== 5570480, Uncharacterized protein in Aedes aegypti ==

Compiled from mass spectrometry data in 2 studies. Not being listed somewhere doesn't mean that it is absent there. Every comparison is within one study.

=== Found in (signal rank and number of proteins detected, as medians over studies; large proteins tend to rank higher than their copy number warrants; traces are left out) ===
- embryo (Aedes aegypti with Wolbachia pipientis)  rank 500 of 1000 (1 study)
- midgut  rank 1800 of 2900 (1 study)

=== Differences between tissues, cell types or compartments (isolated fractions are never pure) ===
- Aedes aegypti; early embryo vs testis: quantified only in embryo (n=3)